# Mycolicibacterium smegmatis MSMEG_1216 – ABC-type transport system periplasmic substrate-binding protein [A0QRS0]

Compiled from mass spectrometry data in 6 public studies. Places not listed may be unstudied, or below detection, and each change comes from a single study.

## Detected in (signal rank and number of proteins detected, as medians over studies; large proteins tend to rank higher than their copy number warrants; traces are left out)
- cultured cells; rank 990 of 3200 (6 studies, 200 to 2700)

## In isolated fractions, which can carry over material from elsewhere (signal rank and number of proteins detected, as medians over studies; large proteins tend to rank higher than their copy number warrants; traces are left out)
- cultured cells, ribosomes; rank 800 of 3100 (1 study)

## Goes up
- heat shock 45 °C for 3 h vs 37 °C, wild type, in Mycolicibacterium smegmatis MC2 155 cultures grown in 7H9 medium: 1.5-fold (n=3)